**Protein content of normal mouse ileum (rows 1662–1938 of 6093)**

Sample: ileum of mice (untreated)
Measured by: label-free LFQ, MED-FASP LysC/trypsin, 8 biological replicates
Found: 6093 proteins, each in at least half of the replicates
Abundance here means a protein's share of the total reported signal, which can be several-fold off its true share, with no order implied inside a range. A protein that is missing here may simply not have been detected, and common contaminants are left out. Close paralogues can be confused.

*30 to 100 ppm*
gene	protein name
Abhd12	Lysophosphatidylserine lipase ABHD12
Abhd6	Monoacylglycerol lipase ABHD6
Acot13	Acyl-coenzyme A thioesterase 13
Acot8	Acyl-coenzyme A thioesterase 8
Adrm1	Proteasomal ubiquitin receptor ADRM1
Ago2	Protein argonaute-2
Aimp1	Aminoacyl tRNA synthase complex-interacting multifunctional protein 1
Akap8	A-kinase anchor protein 8
Akr1c14	3-alpha-hydroxysteroid dehydrogenase type 1
Aldh1a7	Aldehyde dehydrogenase, cytosolic 1
Amdhd2	N-acetylglucosamine-6-phosphate deacetylase
Amy2a5	Pancreatic alpha-amylase 2a5
Ank3	Ankyrin-3
Anks4b	Ankyrin repeat and SAM domain-containing protein 4B
Apmap	Adipocyte plasma membrane-associated protein
Aqp1	Aquaporin-1
Arfgap3	ADP-ribosylation factor GTPase-activating protein 3
Arl6ip1	ADP-ribosylation factor-like protein 6-interacting protein 1
Asns	Asparagine synthetase [glutamine-hydrolyzing]
Aspscr1	Tether containing UBX domain for GLUT4
Ass1	Argininosuccinate synthase
Atad1	Outer mitochondrial transmembrane helix translocase
Atp5mk	ATP synthase F(0) complex subunit k, mitochondrial
Atp6v1e1	V-type proton ATPase subunit E 1
Atxn2l	Ataxin-2-like protein
B4galt3	Beta-1,4-galactosyltransferase 3
Bclaf1	Bcl-2-associated transcription factor 1
Btf3l4	Transcription factor BTF3 homolog 4
C4b	Complement C4-B
Ca1	Carbonic anhydrase 1
Carhsp1	Calcium-regulated heat stable protein 1
Cd82	CD82 antigen
Cdhr5	Cadherin-related family member 5
Cds2	Phosphatidate cytidylyltransferase 2
Cers2	Ceramide synthase 2
Chmp5	Charged multivesicular body protein 5
Chp2	Calcineurin B homologous protein 2
Chtop	Chromatin target of PRMT1 protein
Ckap5	Cytoskeleton-associated protein 5
Clca4a	Calcium-activated chloride channel regulator 4A
Coasy	Bifunctional coenzyme A synthase
Cog7	Conserved oligomeric Golgi complex subunit 7
Col14a1	Collagen alpha-1(XIV) chain
Col4a1	Collagen alpha-1(IV) chain
Comtd1	Catechol O-methyltransferase domain-containing protein 1
Cops3	COP9 signalosome complex subunit 3
Coq9	Ubiquinone biosynthesis protein COQ9, mitochondrial
Cul1	Cullin-1
Cxadr	Coxsackievirus and adenovirus receptor homolog
Cyp4b1	Cytochrome P450 4B1
Dazap1	DAZ-associated protein 1
Ddah1	N(G),N(G)-dimethylarginine dimethylaminohydrolase 1
Ddx19a	ATP-dependent RNA helicase DDX19A
Dhrs1	Dehydrogenase/reductase SDR family member 1
Dnajc10	DnaJ homolog subfamily C member 10
Dnajc7	DnaJ homolog subfamily C member 7
Dnajc8	DnaJ homolog subfamily C member 8
Dock1	Dedicator of cytokinesis protein 1
Dock7	Dedicator of cytokinesis protein 7
Drg1	Developmentally-regulated GTP-binding protein 1
Eif2a	Eukaryotic translation initiation factor 2A
Eif2b4	Translation initiation factor eIF2B subunit delta
Eif4e	Eukaryotic translation initiation factor 4E
Elob	Elongin-B
Eloc	Elongin-C
Emd	Emerin
Endod1	Endonuclease domain-containing 1 protein
Ephx1	Epoxide hydrolase 1
Ergic1	Endoplasmic reticulum-Golgi intermediate compartment protein 1
Faah	Fatty-acid amide hydrolase 1
Fahd1	Oxaloacetate tautomerase FAHD1, mitochondrial
Fam162a	Protein FAM162A
Fam20b	Glycosaminoglycan xylosylkinase
Fbln5	Fibulin-5
Fgb	Fibrinogen beta chain
Fgg	Fibrinogen gamma chain
Fkbp1a	Peptidyl-prolyl cis-trans isomerase FKBP1A
Ftl1	Ferritin light chain 1
Fuom	Fucose mutarotase
Fxr1	RNA-binding protein FXR1
Galk1	Galactokinase
Galnt12	Polypeptide N-acetylgalactosaminyltransferase 12
Galnt4	Polypeptide N-acetylgalactosaminyltransferase 4
Gc	Vitamin D-binding protein
Gfm1	Elongation factor G, mitochondrial
Gimap4	GTPase IMAP family member 4
Gipc2	PDZ domain-containing protein GIPC2
Glod5	Glyoxalase domain-containing protein 5
Golph3l	Golgi phosphoprotein 3-like
Gorasp2	Golgi reassembly-stacking protein 2
Gpx3	Glutathione peroxidase 3
Grb2	Growth factor receptor-bound protein 2
Gstt3	Glutathione S-transferase theta-3
Gusb	Beta-glucuronidase
Gvin1	Interferon-induced very large GTPase 1
H2bc21	Histone H2B type 2-E
Hagh	Hydroxyacylglutathione hydrolase, mitochondrial
Hibch	3-hydroxyisobutyryl-CoA hydrolase, mitochondrial
Hid1	Protein HID1
Hmgcs1	Hydroxymethylglutaryl-CoA synthase, cytoplasmic
Hnrnpdl	Heterogeneous nuclear ribonucleoprotein D-like
Hnrnph2	Heterogeneous nuclear ribonucleoprotein H2
Hsd11b2	11-beta-hydroxysteroid dehydrogenase type 2
Hsd17b2	Estradiol 17-beta-dehydrogenase 2
Hsd17b8	(3R)-3-hydroxyacyl-CoA dehydrogenase
Ifitm3	Interferon-induced transmembrane protein 3
Igf2r	Cation-independent mannose-6-phosphate receptor
Ilf3	Interleukin enhancer-binding factor 3
Ipo9	Importin-9
Ist1	IST1 homolog
Itga1	Integrin alpha-1
Itga2	Integrin alpha-2
Itpa	Inosine triphosphate pyrophosphatase
Itpk1	Inositol-tetrakisphosphate 1-kinase
Ivd	Isovaleryl-CoA dehydrogenase, mitochondrial
Kdm1a	Lysine-specific histone demethylase 1A
Kpna3	Importin subunit alpha-4
Ktn1	Kinectin
Lama4	Laminin subunit alpha-4
Lamp2	Lysosome-associated membrane glycoprotein 2
Lemd2	LEM domain-containing protein 2
Lgmn	Legumain
Lnpk	Endoplasmic reticulum junction formation protein lunapark
Lpcat3	Lysophospholipid acyltransferase 5
Lsp1	Lymphocyte-specific protein 1
Lss	Lanosterol synthase
Luc7l2	Putative RNA-binding protein Luc7-like 2
Lypla2	Acyl-protein thioesterase 2
Macf1	Microtubule-actin cross-linking factor 1, isoforms 1/2/3/4
Macroh2a2	Core histone macro-H2A.2
Map7	Ensconsin
Mccc1	Methylcrotonoyl-CoA carboxylase subunit alpha, mitochondrial
Mecp2	Methyl-CpG-binding protein 2
Mecr	Enoyl-[acyl-carrier-protein] reductase, mitochondrial
Mical1	[F-actin]-monooxygenase MICAL1
Mms19	MMS19 nucleotide excision repair protein homolog
Mmut	Methylmalonyl-CoA mutase, mitochondrial
Mrpl12	Large ribosomal subunit protein bL12m
Mrpl39	Large ribosomal subunit protein mL39
Mthfd1l	Monofunctional C1-tetrahydrofolate synthase, mitochondrial
Mydgf	Myeloid-derived growth factor
Myl9	Myosin regulatory light polypeptide 9
Naga	Alpha-N-acetylgalactosaminidase
Naglu	Alpha-N-acetylglucosaminidase
Naip1	Baculoviral IAP repeat-containing protein 1a
Nanp	N-acylneuraminate-9-phosphatase
Nap1l1	Nucleosome assembly protein 1-like 1
Ncbp1	Nuclear cap-binding protein subunit 1
Ndrg3	Protein NDRG3
Ndufa5	NADH dehydrogenase [ubiquinone] 1 alpha subcomplex subunit 5
Ndufb2	NADH dehydrogenase [ubiquinone] 1 beta subcomplex subunit 2, mitochondrial
Ndufb9	NADH dehydrogenase [ubiquinone] 1 beta subcomplex subunit 9
Ndufc2	NADH dehydrogenase [ubiquinone] 1 subunit C2
Ndufs4	NADH dehydrogenase [ubiquinone] iron-sulfur protein 4, mitochondrial
Ndufv2	NADH dehydrogenase [ubiquinone] flavoprotein 2, mitochondrial
Nfs1	Cysteine desulfurase
Nhsl3	NHS-like protein 3
Nipsnap2	Protein NipSnap homolog 2
Nlrx1	NLR family member X1
Npl	N-acetylneuraminate lyase
Npm3	Nucleoplasmin-3
Nudt19	Acyl-coenzyme A diphosphatase NUDT19
Nudt21	Cleavage and polyadenylation specificity factor subunit 5
Nup160	Nuclear pore complex protein Nup160
Ogn	Mimecan
Oxsr1	Serine/threonine-protein kinase OSR1
Pabpc4	Polyadenylate-binding protein
Pafah1b2	Platelet-activating factor acetylhydrolase IB subunit alpha2
Pcyox1	Prenylcysteine oxidase 1
Pdcd4	Programmed cell death protein 4
Pdlim3	PDZ and LIM domain protein 3
Pelp1	Proline-, glutamic acid- and leucine-rich protein 1
Pgrmc2	Membrane-associated progesterone receptor component 2
Pitrm1	Presequence protease, mitochondrial
Pla2g4a	Cytosolic phospholipase A2
Plb1	Phospholipase B1, membrane-associated
Plbd1	Phospholipase B-like 1
Pld1	Phospholipase D1
Plekha6	Pleckstrin homology domain-containing family A member 6
Plekha7	Pleckstrin homology domain-containing family A member 7
Plp2	Proteolipid protein 2
Pls3	Plastin-3
Plvap	Plasmalemma vesicle-associated protein
Pnp2	Purine nucleoside phosphorylase
Pof1b	Protein POF1B
Polr2a	DNA-directed RNA polymerase II subunit RPB1
Ppa2	Inorganic pyrophosphatase 2, mitochondrial
Ppcs	Phosphopantothenate--cysteine ligase
Ppm1a	Protein phosphatase 1A
Ppp5c	Serine/threonine-protein phosphatase 5
Ppt1	Palmitoyl-protein thioesterase 1
Prg2	Bone marrow proteoglycan
Prkar1a	cAMP-dependent protein kinase type I-alpha regulatory subunit
Prpf40a	Pre-mRNA-processing factor 40 homolog A
Prpf6	Pre-mRNA-processing factor 6
Psmb8	Proteasome subunit beta type-8
Psme3	Proteasome activator complex subunit 3
Ptms	Parathymosin
Ptpa	Serine/threonine-protein phosphatase 2A activator
Rab18	Ras-related protein Rab-18
Rab1b	Ras-related protein Rab-1B
Rap1gds1	Rap1 GTPase-GDP dissociation stimulator 1
Raver1	Ribonucleoprotein PTB-binding 1
Rbm25	RNA-binding protein 25
Rbp2	Retinol-binding protein 2
Rigi	Antiviral innate immune response receptor RIG-I
Ripk3	Receptor-interacting serine/threonine-protein kinase 3
Rnasel	2-5A-dependent ribonuclease
Rock2	Rho-associated protein kinase 2
Rpl22l1	Ribosomal protein eL22-like 1
Rpl39	Large ribosomal subunit protein eL39
Rras	Ras-related protein R-Ras
Rsl1d1	Ribosomal L1 domain-containing protein 1
Rsu1	Ras suppressor protein 1
Sae1	SUMO-activating enzyme subunit 1
Sbds	Ribosome maturation protein SBDS
Sec61g	Protein transport protein Sec61 subunit gamma
Sel1l	Protein sel-1 homolog 1
Serhl	Serine hydrolase-like protein
Sf3a3	Splicing factor 3A subunit 3
Skic3	Superkiller complex protein 3
Slc12a7	Solute carrier family 12 member 7
Slc16a1	Monocarboxylate transporter 1
Slc44a1	Choline transporter-like protein 1
Slc44a4	Choline transporter-like protein 4
Slmap	Sarcolemmal membrane-associated protein
Snrpe	Small nuclear ribonucleoprotein E
Sntb2	Beta-2-syntrophin
Snu13	NHP2-like protein 1
Snx3	Sorting nexin-3
Son	Protein SON
Sptlc1	Serine palmitoyltransferase 1
Src	Proto-oncogene tyrosine-protein kinase Src
Ssbp1	Single-stranded DNA-binding protein, mitochondrial
Stard10	START domain-containing protein 10
Stom	Stomatin
Strn	Striatin
Sts	Steryl-sulfatase
Sub1	Activated RNA polymerase II transcriptional coactivator p15
Sugt1	Protein SGT1 homolog
Susd2	Sushi domain-containing protein 2
Swap70	Switch-associated protein 70
Tars2	Threonine--tRNA ligase, mitochondrial
Tbca	Tubulin-specific chaperone A
Tbrg4	FAST kinase domain-containing protein 4
Tcea1	Transcription elongation factor A protein 1
Tcerg1	Transcription elongation regulator 1
Tfam	Transcription factor A, mitochondrial
Thop1	Thimet oligopeptidase
Tm9sf1	Transmembrane 9 superfamily member 1
Tmem43	Transmembrane protein 43
Tmt1a	Methyltransferase like 7A1
Tmx3	Protein disulfide-isomerase TMX3
Tnks1bp1	182 kDa tankyrase-1-binding protein
Tomm40	Mitochondrial import receptor subunit TOM40 homolog
Tpd52l2	Tumor protein D54
Tpp1	Tripeptidyl-peptidase 1
Tprn	Taperin
Trim25	E3 ubiquitin/ISG15 ligase TRIM25
Trip12	E3 ubiquitin-protein ligase TRIP12
Trmt112	Multifunctional methyltransferase subunit TRM112-like protein
Tsfm	Elongation factor Ts, mitochondrial
Tuba1a/Tuba3a	Tubulin alpha-1A chain
Tubb6	Tubulin beta-6 chain
Txndc17	Thioredoxin domain-containing protein 17
Ube2k	Ubiquitin-conjugating enzyme E2 K
Umps	Uridine 5'-monophosphate synthase
Unc45a	Protein unc-45 homolog A
Usp10	Ubiquitin carboxyl-terminal hydrolase 10
Vmp1	Vacuole membrane protein 1
Vps13c	Intermembrane lipid transfer protein VPS13C
Vps25	Vacuolar protein-sorting-associated protein 25
Vps51	Vacuolar protein sorting-associated protein 51 homolog
Vps52	Vacuolar protein sorting-associated protein 52 homolog
Wasf2	Actin-binding protein WASF2
Xpo5	Exportin-5
Zc3hav1	Zinc finger CCCH-type antiviral protein 1